== Escherichia coli Putative sulfur carrier protein YedF (yedF) ==

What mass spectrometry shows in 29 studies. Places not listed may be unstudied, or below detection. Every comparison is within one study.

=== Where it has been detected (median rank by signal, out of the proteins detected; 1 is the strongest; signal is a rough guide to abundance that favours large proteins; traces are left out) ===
- cultured cells | rank 760 of 1700 (23 studies, middle half 570 to 1300)
- cultured cells (Escherichia coli with Eggerthella lenta) | rank 740 of 1300 (1 study)

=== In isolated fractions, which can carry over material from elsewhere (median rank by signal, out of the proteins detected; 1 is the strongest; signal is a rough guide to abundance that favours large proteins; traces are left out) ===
- cultured cells, outer membrane | rank 32 of 400 (1 study)
- cultured cells, insoluble fraction | rank 350 of 2000 (2 studies, 340 to 370)
- cultured cells, soluble fraction | rank 510 of 2100 (1 study)

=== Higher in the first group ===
- exponential phase vs lag phase — Escherichia coli K-12 DH5α cells grown in M9LB medium — 3.1x (n=3)
- evolved K4Me2 vs K4e parental strain, during mevalonate production — engineered formatotrophic Escherichia coli K4 strains carrying the mevalonate pathway plasmid — 5.6x (n=4)

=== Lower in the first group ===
- combined ettA, uup, yheS and ybiT deletion vs wild type — Escherichia coli BW25113 total proteome — 1.6x (n=2)
- human serum vs RPMI medium, 2 h — Escherichia coli clinical strain MS14387 cells — 2x (n=6)
- argR deletion vs wild type, both in glucose — Escherichia coli BW25113 cells grown in M9 minimal medium — 1.6x (n=3)
- glucose plus casamino acids vs glucose only, wild type — Escherichia coli BW25113 cells grown in M9 minimal medium — 1.7x (n=3)
- glucose plus casamino acids vs glucose only, strain LY177 — Escherichia coli cells grown in M9 minimal medium — 2.2x (n=3)
- Resc4 expression vs natural metC expression — soluble fraction of E. coli delta metC cells grown in minimal medium to stationary phase — 1.6x (n=3)

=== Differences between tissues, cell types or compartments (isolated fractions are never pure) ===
- Tris/Triton X-100-soluble fraction vs Tris-soluble fraction — Escherichia coli K-12 MG1655 cells grown in LB to early stationary phase — quantified only in Triton-soluble (n=3)